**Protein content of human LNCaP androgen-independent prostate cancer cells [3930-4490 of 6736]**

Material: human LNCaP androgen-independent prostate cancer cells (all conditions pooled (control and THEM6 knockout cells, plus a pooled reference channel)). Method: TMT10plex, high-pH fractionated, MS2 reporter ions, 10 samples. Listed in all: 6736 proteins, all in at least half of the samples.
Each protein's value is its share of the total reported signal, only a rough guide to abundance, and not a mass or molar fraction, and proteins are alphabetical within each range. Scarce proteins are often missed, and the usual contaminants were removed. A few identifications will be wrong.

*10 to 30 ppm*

  ABHD12
  ABL1
  ABRAXAS2
  ACAA2
  ACADS
  ACTR5
  ADA
  AFG2B
  AFTPH
  AGFG1
  AGFG2
  AGO3
  AGPAT1
  AKT1S1
  AKTIP
  ALDH5A1
  ALG13
  AP3S1
  APOO
  APTX
  ARFGEF3
  ARL6
  ARSA
  ARVCF
  ASAP2
  ASDURF
  ATE1
  ATG2A
  ATP2B4
  ATP5MF
  ATP5MJ
  ATP6V0A2
  ATPAF2
  AUH
  AUTS2
  AVEN
  B3GAT3
  BABAM2
  BAG1
  BCL9L
  BCS1L
  BDP1
  BICD2
  BLOC1S3
  BLOC1S4
  BORCS5
  BRAT1
  BRCA1
  BRCC3
  BUD31
  C11orf68
  C12orf57
  C17orf75
  C18orf21
  C1D
  C1orf198
  C1orf52
  C7orf25
  C9orf78
  CACTIN
  CARS2
  CASP7
  CCDC117
  CCDC127
  CCDC134
  CCDC137
  CCNH
  CCNK
  CCNT2
  CDC20
  CDC42EP4
  CDCA3
  CDCA8
  CDK13
  CDK8
  CDKAL1
  CDKN2AIPNL
  CDKN2C
  CDS1
  CENPC
  CEP170
  CEP192
  CFAP20
  CFAP410
  CGREF1
  CHCHD6
  CHLSN
  CHMP4C
  CHMP6
  CIAO1
  CIAO3
  CISD1
  CLEC16A
  CLK2
  CNOT4
  COA4
  COA6
  COBL
  COMMD9
  COPS8
  COX14
  CPS1
  CPTP
  CRYBG3
  CST3
  CT45A10/CT45A2/CT45A9/…
  CTBS
  CUSTOS
  CWC27
  CYFIP2
  CYRIB
  DAP
  DCAF13
  DCAF7
  DCAKD
  DDX49
  DEF6
  DENND10/DENND10P1
  DERL1
  DERPC
  DGUOK
  DHX33
  DICER1
  DLG5
  DNAJC21
  DNTTIP1
  DPCD
  DPF2
  DPH1
  DR1
  DRAP1
  DSC2
  DUS1L
  DUSP12
  DVL2
  DYNC2H1
  EEF2K
  EFCAB14
  ELMO2
  ELP6
  EMC4
  EMC6
  ENTR1
  EPC1
  ERBB2
  ERGIC2
  ESF1
  ESRP1
  ESRRA
  EXOC6
  EXOSC6
  EXOSC8
  EZH2
  F8A1
  FAM118B
  FAM20B
  FAM210B
  FAM83H
  FBXO4
  FEM1B
  FIBP
  FKBP7
  FLAD1
  FLYWCH2
  FN1
  FNTB
  FOXA1
  FOXRED2
  FRA10AC1
  FSCN1
  FTL
  FTSJ1
  FZD6
  GABPB1
  GALT
  GCA
  GCLM
  GEMIN7
  GHDC
  GIGYF1
  GINS3
  GK/GK3
  GLRX5
  GNB1L
  GNPAT
  GNPTAB
  GPAT4
  GPC1
  GPN1
  GPT
  GSE1
  GSTA4
  GTF2H3
  GTF2H4
  H3-3A
  HABP4/SH2D5
  HEATR3
  HERC1
  HIKESHI
  HMGN3
  HNRNPH2
  HOGA1
  HOMER1
  HPS3
  HPS6
  HSD11B2
  HSDL1
  IDUA
  IFT46
  IFT56
  IFT88
  IL1RAP
  INF2
  ING1
  INTS5
  IRAK4
  IREB2
  ITGB5
  JAGN1
  KANSL2
  KANSL3
  KAT6B
  KCTD15
  KDF1
  KDM3A
  KIAA1671
  KIF16B
  KIFAP3
  KLHDC4
  KMT2D
  KYAT1
  LAMB1
  LAMTOR1
  LCLAT1
  LDAH
  LGALS4
  LGALSL
  LIAS
  LIN7A
  LMAN2L
  LONP2
  LRRC41
  LRRC7
  LRRC8E
  LRRN1
  LRWD1
  LSM1
  LSM6
  LUZP1
  LYRM4
  LYRM7
  MAGT1
  MAK16
  MAN1A2
  MAP1LC3B/MAP1LC3B2/MAP1LC3A
  MAST3
  MASTL
  MAX
  MBP
  MCAT
  MCEE
  MCRIP1
  MDP1
  MED14
  MED23
  MED27
  MED8
  METTL16
  METTL26
  METTL8
  MFF
  MGAT5
  MICU1
  MID1
  MIDEAS
  MIF4GD
  MIS12
  MKRN2
  MOB2
  MOB3A
  MORC3
  MRPL10
  MRPL18
  MRPL40
  MRPS17
  MSMO1
  MSRB2
  MTA3
  MTARC1
  MTG2
  MTX3
  MUC13
  MYL1/MYL3
  MYL6B
  MYO5B
  NAA16
  NAT14
  NAXD
  NCOR2
  NDUFA10
  NDUFAF3
  NDUFAF7
  NDUFB2
  NDUFS6
  NECAP2
  NELFCD
  NGDN
  NGLY1
  NLRX1
  NME7
  NOL8
  NPTN
  NSL1
  NSMCE4A
  NUDT12
  NUDT2
  NUMBL
  NXN
  OPTN
  ORC3
  OSBPL11
  OSTF1
  P3H4
  PAAF1
  PARG
  PARP10
  PARP9
  PCGF2
  PCLAF
  PDCD2L
  PDXP
  PEG10
  PET100
  PEX11B
  PEX11G
  PEX13
  PEX5
  PFKFB4
  PHF3
  PI4KA
  PICK1
  PIEZO1
  PLA2G4A
  PLEKHA5
  PNO1
  PODXL
  POLB
  POLG
  POLR2D
  POLR2H
  POLR2L
  POP5
  POU2F1/POU2F3/POU2F2
  PPIL3
  PPM1F
  PPP1R13B
  PRKRIP1
  PRMT7
  PRPF38B
  PRPF40B
  PRRG1
  PRSS8
  PRUNE1
  PSMG2
  PTAR1
  PTPN12
  PTPN13
  PTPRS/PTPRD
  PTRH1
  PUSL1
  PVR
  PXN
  Q6ZSR9 (Uncharacterized protein FLJ45252)
  RAB23
  RAB32
  RABIF
  RABL3
  RACGAP1
  RAD17
  RAI1
  RALGAPB
  RANBP10
  RAVER1
  RBL2
  RBMX2
  RCN3
  RECQL5
  REEP3
  RELCH
  RELL1
  RFX5
  RGS10
  RHPN2
  RIMS1
  RIOK2
  RLIG1
  RNF114
  RNF123
  RNF25
  RNF31
  ROBO1
  RPAP2
  RPP25L
  RPP38
  RPS19BP1
  RPS6KB1
  RWDD1
  RXRA
  RXYLT1
  SAMD1
  SAP30L
  SAR1A
  SARAF
  SAT2
  SC5D
  SCAF4
  SCAI
  SCAP
  SCD
  SCML2
  SCRN3
  SERF2
  SETMAR
  SETX
  SF3B4
  SHANK2
  SIPA1L1
  SIRT1
  SIRT2
  SIVA1
  SKI
  SLC12A7
  SLC25A19
  SLC25A35
  SLC25A40
  SLC27A2
  SLC29A1
  SLC2A1
  SLC35E1
  SLC4A7
  SLC52A2
  SLC7A11
  SLC7A2
  SMARCB1
  SMIM8
  SMPD1
  SMTN
  SNAP23
  SNX15
  SNX18
  SNX7
  SOAT1
  SORBS1
  SPAG7
  SPC25
  SPDL1
  SPECC1L
  SPICE1
  SQLE
  SRR
  ST3GAL1
  STAT5B/STAT5A
  STRIP1
  STRN3
  STRN4
  SYTL1
  TAF4
  TAF5
  TAF7
  TAOK1
  TATDN2
  TBC1D1
  TBC1D10A
  TBC1D13
  TBC1D23
  TBCEL
  TBPL1
  TCEAL4
  TEAD1
  TENT4B
  TERF2
  TGS1
  THEM6
  TM9SF2
  TMA7
  TMC4
  TMED1
  TMEM131
  TMEM177
  TMEM205
  TMEM209
  TMEM223
  TMEM87B
  TMOD1
  TNK1
  TOE1
  TOM1L1
  TOP3A
  TRA2A
  TRAF4
  TRAPPC4
  TRAPPC5
  TRAPPC6A
  TRIM21
  TRIM5
  TRIR
  TRMT2A
  TRMT61A
  TRMU
  TSR3
  TTC39A
  TTC4
  TTI2
  TUBGCP3
  TUT7
  TXNDC16
  TXNDC9
  TYSND1
  UBA7
  UBN1
  UBR2
  UCHL3
  UFM1
  UGT2B15
  UHRF2
  ULK3
  URB1
  URGCP
  USP13
  USP43
  VKORC1
  VMP1
  VPS13D
  VPS37B
  VPS39
  WAC
  WAPL
  WASL
  WDR26
  WDR4
  WDR45
  WDR48
  WDR55
  WDR6
  WDR7
  WDR74
  WDR87
  WIPI2
  YBX3
  ZCCHC8
  ZFP91
  ZMYND11
  ZNF280D
  ZNF48
  ZNF512
  ZNF592
  ZNF611
  ZNF787
  ZNF813
  ZNHIT6
  ZSWIM8